Title: POLR2H DNA-directed RNA polymerases I, II, and III subunit RPABC3, Homo sapiens [P52434] (entries 1 to 251 of 755)

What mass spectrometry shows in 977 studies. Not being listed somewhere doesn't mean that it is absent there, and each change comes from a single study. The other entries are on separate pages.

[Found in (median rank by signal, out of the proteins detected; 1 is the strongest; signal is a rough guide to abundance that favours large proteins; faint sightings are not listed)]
  blastocyst; #340 of 5800 (1 study)
  LN-18 cells; #230 of 2300 (1 study)
  Huh7 xenograft tumor (Homo sapiens with Mus musculus); #400 of 4400 (1 study)
  OCI cells; #430 of 2900 (1 study)
  SK-N-BE(2)-C cells; #650 of 4700 (1 study)
  colon cancer cells; #820 of 6100 (1 study)
  A375R cells; #790 of 5600 (1 study)
  2-cell embryo; #830 of 6100 (1 study)
  jejunal enteroids; #890 of 6700 (1 study)
  mobilized peripheral blood CD34+ cells; #990 of 8300 (1 study)
  germinal vesicle oocytes; #870 of 6000 (1 study)
  Huh-7 Lunet cells; #600 of 2700 (1 study)
  cultured cancer cells; #1100 of 8300 (1 study)
  MFM223 and MDA-MB-231 cells; #1000 of 6900 (1 study)
  telencephalic organoids; #980 of 5900 (1 study)
  SK-MEL-2 cells; #1100 of 6600 (1 study)
  leukemic stem/progenitor cells; #1200 of 7800 (1 study)
  ChiPS4 cells; #810 of 3900 (1 study)
  LS174T cells; #920 of 4700 (2 studies, 840 to 990)
  neuroblastoma cells; #690 of 2700 (2 studies, 260 to 1100)
  OPM-2 cells; #1200 of 8100 (1 study)
  T-REx-293 cells; #1100 of 7100 (2 studies, 720 to 1600)
  MelJuSo cells; #1000 of 5000 (2 studies, 630 to 1400)
  LP-1 cells; #1400 of 8100 (1 study)
  SEM cells; #1400 of 8100 (1 study)
  NCI-H2030 cells; #1100 of 5600 (2 studies, 1100 to 1200)
  hepatic progenitor cells; #910 of 3400 (1 study)
  SK-MEL-147 cells; #1400 of 8000 (1 study)
  H1975 cells; #870 of 3000 (1 study)
  EBC-1 cells; #1300 of 7100 (1 study)
  H441 cells; #1400 of 7600 (3 studies, 370 to 2900)
  HUVEC-CS cells; #1200 of 5900 (1 study)
  jejunal mucosa; #1300 of 6400 (1 study)
  OV81.2 cells; #1400 of 7200 (1 study)
  RPE1 cells; #1100 of 4600 (3 studies, 1100 to 3300)
  451Lu cells; #1000 of 4000 (1 study)
  HL-60 cells; #1300 of 5700 (3 studies, 1100 to 1500)
  HEK293 Flp-In cells; #1600 of 8400 (1 study)
  RCC4 cells; #1300 of 6300 (1 study)
  BLM cells; #1500 of 7700 (1 study)
  EGI-1 cells; #1300 of 5800 (1 study)
  HMy2.C1R cells; #1500 of 7700 (1 study)
  C1R cells; #810 of 2200 (1 study)
  BEAS-2B cells; #1200 of 5100 (2 studies, 450 to 2000)
  lymphoma cell lines; #1700 of 9100 (1 study)
  HEL cells; #1300 of 5500 (1 study)
  BT-474 cells; #1400 of 6100 (3 studies, 1300 to 1500)
  colorectal cancer organoids; #1400 of 6200 (3 studies, 1300 to 2000)
  Jurkat cells; #1400 of 5900 (18 studies, middle half 1000 to 2000)
  HEK293T cells (Homo sapiens with Severe acute respiratory syndrome coronavirus 2); #1300 of 5200 (1 study)
  patient-derived tumoroids; #1500 of 6600 (1 study)
  JeKo-1 cells; #1300 of 5500 (1 study)
  Calu-3 cells; #1500 of 7400 (2 studies, 980 to 2100)
  HepAD38 cells; #1200 of 4400 (1 study)
  MEG-01 cells; #1500 of 7300 (2 studies, 1400 to 1700)
  LPS141 cells; #1500 of 6600 (1 study)
  pluripotent stem cells; #1400 of 5600 (1 study)
  QBI-293 cells; #1500 of 7000 (1 study)
  Ramos cells; #1200 of 4500 (5 studies, 1100 to 1400)
  WPMY-1 cells; #1000 of 3100 (1 study)
  22Rv1 cells; #1400 of 6000 (5 studies, 890 to 1900)
  CD4+ T cells; #1600 of 7700 (3 studies, 1300 to 1600)
  NT2 cells; #1400 of 6100 (2 studies, 1400 to 1500)
  H1944 cells; #960 of 2700 (1 study)
  CD34+ bone marrow cells; #1200 of 4100 (1 study)
  HT-1080 cells; #1300 of 5000 (5 studies, 340 to 1400)
  iPSC-derived cardiomyocyte differentiation culture; #1200 of 4400 (1 study)
  epithelial cells; #1000 of 2900 (1 study)
  hematopoietic stem cells; #1100 of 3500 (1 study)
  Flp-In 293 cells; #1700 of 7700 (1 study)
  NCI-H1975 cells; #1400 of 5500 (2 studies, 1300 to 1600)
  Caki-2 cells; #1100 of 3300 (1 study)
  SD-1 cells; #1500 of 5700 (1 study)
  A431 cells; #1500 of 6200 (4 studies, 110 to 1900)
  VCaP cells; #1500 of 6300 (2 studies, 1500 to 1600)
  pancreatic stellate cells; #1300 of 4200 (1 study)
  H9 embryonic stem cells; #1300 of 4600 (1 study)
  HMEC-1 cells; #1100 of 3300 (1 study)
  HEK293 cells; #1500 of 6000 (47 studies, middle half 1300 to 2100)
  prostate cancer cells; #1800 of 8400 (2 studies, 1500 to 2100)
  K562 cells; #1500 of 6000 (20 studies, middle half 1300 to 2200)
  HPNE cells; #1400 of 4900 (1 study)
  Huh7 cells; #1700 of 7200 (11 studies, middle half 1600 to 2200)
  SW48 cells; #1200 of 3400 (1 study)
  SW480 cells; #1600 of 6700 (8 studies, middle half 1500 to 2100)
  SUP-T1 cells; #1000 of 2700 (2 studies, 1000 to 1100)
  WaGa cells (Homo sapiens with Merkel cell polyomavirus); #1300 of 4200 (1 study)
  KM12SM cells; #1700 of 6700 (1 study)
  Ewing sarcoma cells; #1700 of 7300 (1 study)
  MNT-1 cells; #1500 of 5800 (2 studies, 1000 to 2100)
  IMR-90 cells; #1800 of 7500 (1 study)
  medulloblastoma tumor; #1900 of 8300 (1 study)
  Flp-In T-REx 293 cells; #1900 of 8300 (1 study)
  neural progenitor cells; #1600 of 5700 (5 studies, 810 to 3500)
  T cells; #1300 of 3900 (6 studies, 750 to 2100)
  SH-SY5Y cells; #1800 of 7300 (14 studies, middle half 1300 to 1900)
  LN-229 cells; #1100 of 2900 (1 study)
  1411H cells; #940 of 2100 (1 study)
  hepatocyte-like cells; #1200 of 3300 (1 study)
  MAST109 cells; #1900 of 8700 (1 study)
  Caki-1 cells; #1200 of 3400 (1 study)
  CCRF-CEM cells; #1300 of 3600 (1 study)
  liver sinusoidal endothelial cells; #1700 of 6800 (1 study)
  HCC1937 cells; #1300 of 4100 (1 study)
  UM-UC-3 cells; #1400 of 4100 (2 studies, 1300 to 1400)
  intestinal epithelial cell monolayers; #1600 of 5500 (1 study)
  KG-1 cells; #1600 of 6000 (1 study)
  iPSC-derived midbrain progenitor cells; #1700 of 6700 (1 study)
  A375 cells; #1600 of 5900 (14 studies, middle half 1300 to 1800)
  PLB-985 cells; #1600 of 5900 (1 study)
  imBMEP-A cells; #1300 of 3500 (1 study)
  293T cells (Homo sapiens with Severe acute respiratory syndrome coronavirus 2); #1900 of 7600 (1 study)
  jejunal enterocytes; #1700 of 6200 (1 study)
  A2780 cells; #1800 of 7300 (3 studies, 1400 to 2600)
  naive T cells; #1600 of 5400 (1 study)
  Mast97 cells; #2000 of 8700 (1 study)
  HAP1 cells; #1800 of 7000 (12 studies, middle half 1600 to 2100)
  MM.1S cells; #1700 of 5900 (7 studies, 1500 to 3700)
  HPB-ALL cells; #1200 of 3200 (1 study)
  articular chondrocytes; #1900 of 7200 (1 study)
  KM12 cells; #1800 of 6700 (1 study)
  BE(2)-C cells; #1600 of 5400 (2 studies, 1500 to 1700)
  embryonic stem cells; #1900 of 7100 (6 studies, 840 to 3400)
  143B cells; #1500 of 4500 (1 study)
  induced pluripotent stem cells; #1900 of 7200 (19 studies, middle half 1400 to 2400)
  NCI-H1650 cells; #1300 of 3300 (1 study)
  MCF-7 cells; #1500 of 4700 (27 studies, middle half 1300 to 2300)
  H460 cells; #1500 of 4800 (2 studies, 810 to 2300)
  LOUCY cells; #1400 of 3600 (1 study)
  LS180 cells; #2300 of 11000 (1 study)
  Huh7 cells (Homo sapiens with Dengue virus); #960 of 1800 (1 study)
  VM-Cub-1 cells; #1100 of 2400 (1 study)
  SNU-423 cells; #1800 of 6600 (1 study)
  Ishikawa cells; #1700 of 5400 (2 studies, 760 to 2600)
  trophectoderm-like cells; #2100 of 8600 (1 study)
  KCNR cells; #2100 of 8700 (1 study)
  KG-1a cells; #1800 of 6000 (1 study)
  OCI-AML3 cells; #1600 of 5100 (2 studies, 1200 to 2000)
  Merkel cell carcinoma xenograft tumor (Homo sapiens with Mus musculus); #2400 of 11000 (1 study)
  HPAF-II cells; #1400 of 3800 (2 studies)
  EOL-1 cells; #1700 of 5900 (1 study)
  HEL92.1.7 cells; #1700 of 5800 (1 study)
  MOLT-16 cells; #1300 of 3400 (1 study)
  HEK293T cells; #1700 of 5700 (36 studies, middle half 1300 to 2100)
  B-ALL cells; #980 of 1800 (1 study)
  H4 neuroglioma cells; #1400 of 3500 (1 study)
  COR-L24 cells; #2100 of 8500 (1 study)
  colon organoids; #1600 of 4800 (2 studies, 1200 to 2000)
  iPSC-derived cardiac cells; #1900 of 6800 (1 study)
  ALL-SIL cells; #1300 of 3300 (1 study)
  HCT116 cells; #1700 of 5400 (32 studies, middle half 1100 to 2000)
  PL-21 cells; #1800 of 5700 (1 study)
  peripheral blood AML blasts; #1700 of 5500 (1 study)
  SIG-M5 cells; #1800 of 5800 (1 study)
  OCI-AML2 cells; #1800 of 6100 (1 study)
  SK-N-BE(2) cells; #1900 of 6600 (2 studies, 1800 to 2000)
  melanoma; #2000 of 7300 (3 studies, 1700 to 4600)
  HGEK-16 gingival keratinocytes (Homo sapiens with Aggregatibacter aphrophilus with Aggregatibacter actinomycetemcomitans); #1300 of 3300 (1 study)
  HGEK-16 gingival keratinocytes (Homo sapiens with Aggregatibacter actinomycetemcomitans); #1300 of 3300 (1 study)
  patient-derived glioblastoma cells; #1500 of 4100 (1 study)
  activated CD4+ T cells; #1400 of 3400 (1 study)
  A549 cells (Homo sapiens with Influenza A virus); #2000 of 7100 (4 studies, 1100 to 4900)
  Kasumi-1 cells; #1700 of 5000 (2 studies, 1400 to 1900)
  hCMEC/D3 cells; #1700 of 5500 (2 studies, 1400 to 2100)
  ACHN cells; #1400 of 3400 (1 study)
  peripheral blood leukocytes; #1500 of 4100 (1 study)
  SeAx cells; #1400 of 3500 (1 study)
  NCI-H838 cells; #1300 of 3100 (1 study)
  PSN1 cells; #2200 of 8900 (1 study)
  low-grade serous ovarian cancer cells; #1400 of 3400 (1 study)
  OE33 cells; #1600 of 4600 (2 studies, 1500 to 1700)
  SaOS-2 cells; #1700 of 5400 (2 studies, 1600 to 1900)
  SW620 cells; #1900 of 6700 (4 studies, 1500 to 2100)
  prostate tumor xenograft; #920 of 1500 (1 study)
  ML-2 cells; #1800 of 5800 (1 study)
  NLF cells; #1400 of 3600 (1 study)
  peripheral blood leukemia cells; #1800 of 5600 (3 studies, 1300 to 1900)
  SK-N-BE(2) cells (Homo sapiens with Human alphaherpesvirus 3); #1800 of 5600 (1 study)
  SUM159PT cells; #1900 of 6000 (4 studies, 440 to 3100)
  KM12C cells; #2000 of 6800 (1 study)
  IGROV1 cells; #1700 of 5200 (1 study)
  induced regulatory T cells; #1400 of 3500 (1 study)
  P12-ICHIKAWA cells; #1400 of 3300 (1 study)
  UT-7 cells; #1900 of 5900 (1 study)
  PEER cells; #1400 of 3400 (1 study)
  MOLT-4 cells; #1800 of 5600 (2 studies, 1600 to 2000)
  MCF10A cells; #1900 of 6300 (7 studies, 1500 to 3600)
  THP-1 macrophages; #1800 of 5500 (4 studies, 1400 to 2300)
  KARPAS-45 cells; #1400 of 3400 (1 study)
  SNU-C5 cells (Homo sapiens with Escherichia coli); #2300 of 9100 (1 study)
  Mono-Mac-6 cells; #1900 of 6000 (1 study)
  OCI-AML5 cells; #1900 of 5900 (1 study)
  HSB-2 cells; #1400 of 3300 (1 study)
  HEK293A cells; #1600 of 4400 (1 study)
  thymus; #1400 of 3100 (1 study)
  MOLM-13 cells; #1900 of 5800 (3 studies, 590 to 1900)
  SW1990 cells; #2100 of 7000 (1 study)
  HGEK-16 gingival keratinocytes (Homo sapiens with Aggregatibacter aphrophilus); #1400 of 3300 (1 study)
  MO3.13 cells; #1400 of 3100 (1 study)
  memory T cells; #1800 of 5500 (1 study)
  LUHMES cells; #1700 of 4700 (2 studies, 1400 to 2000)
  PC-3 cells; #2000 of 6400 (9 studies, middle half 1700 to 2300)
  THP-1 cells (Homo sapiens with Semliki Forest virus); #1800 of 4900 (1 study)
  MCF7 and T47D cells; #2200 of 7400 (1 study)
  SET-2 cells; #1900 of 5900 (1 study)
  iPSC-derived podocytes; #1500 of 3400 (1 study)
  prostate cancer organoids; #2100 of 7100 (1 study)
  1BR3-hTERT cells; #2200 of 7400 (1 study)
  Huh7 cells (Homo sapiens with Zika virus); #1100 of 1800 (1 study)
  U-87 MG cells; #2200 of 7400 (3 studies, 1200 to 2400)
  RD cells; #2200 of 7700 (2 studies, 1800 to 2600)
  MIA PaCa-2 cells; #1900 of 5600 (10 studies, middle half 1200 to 2200)
  MV4-11 cells; #2100 of 6700 (5 studies, 960 to 2800)
  JSQ-3 cells; #1400 of 3300 (1 study)
  Huh1 cells; #1900 of 5900 (2 studies, 1800 to 2100)
  NALM-6 cells; #2300 of 8100 (1 study)
  double-positive cells; #1900 of 5800 (1 study)
  CD34+ hematopoietic stem/progenitor cells; #2100 of 7000 (1 study)
  SUIT-2 cells; #1200 of 2300 (2 studies)
  MDA-MB-415 cells; #1600 of 4000 (1 study)
  mature monocyte-derived dendritic cells (Homo sapiens with human herpesvirus 1); #1600 of 3800 (1 study)
  AGS cells; #1900 of 5300 (3 studies, 1500 to 3500)
  PNT1A cells; #1900 of 5300 (1 study)
  neurons; #1900 of 5800 (1 study)
  HaCaT cells; #2200 of 7500 (4 studies, 700 to 4100)
  keratinocytes; #1600 of 4000 (3 studies, 1500 to 1900)
  ME-1 cells; #2000 of 5800 (1 study)
  monocyte-derived mature dendritic cells (Homo sapiens with Human alphaherpesvirus 1); #1600 of 3900 (1 study)
  mature monocyte-derived dendritic cells (Homo sapiens with human herpesvirus 2); #1600 of 3800 (1 study)
  NB1 cells; #2400 of 8300 (2 studies, 2300 to 2400)
  Patu-T cells; #1400 of 2800 (1 study)
  U251 cells; #1900 of 5400 (3 studies, 1400 to 2700)
  naive pluripotent stem cells; #1700 of 4300 (1 study)
  HMC3 cells; #2300 of 8100 (2 studies, 2200 to 2400)
  acute myeloid leukemia cells; #1700 of 4300 (1 study)
  U937 cells; #2000 of 6100 (4 studies, 1900 to 3700)
  DLD-1 cells; #1700 of 4200 (8 studies, middle half 1500 to 2100)
  hepatic stellate cells; #2100 of 6400 (1 study)
  AML blasts; #2000 of 5800 (2 studies, 1600 to 2300)
  HT-29 cells; #2300 of 7500 (5 studies, 1300 to 3200)
  skin tumor; #2100 of 6500 (1 study)
  liver metastasis; #2200 of 7000 (1 study)
  ECRF24 cells; #1500 of 3300 (1 study)
  SKOV3-IP1 cells; #2100 of 6300 (1 study)
  A549 cells (Homo sapiens with Influenza B virus); #1900 of 5300 (1 study)
  NB4 cells; #1900 of 4900 (2 studies, 1800 to 1900)
  glioblastoma primary cells; #1500 of 3200 (1 study)
  SNU-C5 cells; #2400 of 8000 (1 study)
  U1 cells (Homo sapiens with Human immunodeficiency virus 1); #2100 of 6400 (1 study)
  Calu-3 cells (Homo sapiens with Severe acute respiratory syndrome coronavirus 2); #2300 of 7400 (4 studies, 1100 to 2900)
  RT-112 cells; #1300 of 2600 (2 studies, 1200 to 1500)